Pseudomonas putida Two component heavy metal response regulator (czcR-I) [Q88RV0]

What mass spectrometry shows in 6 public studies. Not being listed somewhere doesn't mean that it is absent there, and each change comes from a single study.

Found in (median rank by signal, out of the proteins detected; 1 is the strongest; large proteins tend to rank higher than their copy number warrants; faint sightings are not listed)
cultured cells	#1200 of 2100 (6 studies, 940 to 1400)

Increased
CRISPRi PP_0751+PP_4191 vs control strain — Pseudomonas putida KT2440 CRISPRi strains engineered for isoprenol production — 2x (n=3)

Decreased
CRISPRi PP_0368+PP_0437 vs control strain — Pseudomonas putida KT2440 CRISPRi strains engineered for isoprenol production — quantified only in control (n=3)
CRISPRi PP_0368+PP_0812+PP_0813+PP_0815 vs control strain — Pseudomonas putida KT2440 CRISPRi strains engineered for isoprenol production — 1.8x (n=3)
CRISPRi PP_0368+PP_0812+PP_4189 vs control strain — Pseudomonas putida KT2440 CRISPRi strains engineered for isoprenol production — quantified only in control (n=3)
CRISPRi PP_0813+PP_0814+PP_0815 vs control strain — Pseudomonas putida KT2440 CRISPRi strains engineered for isoprenol production — quantified only in control (n=3)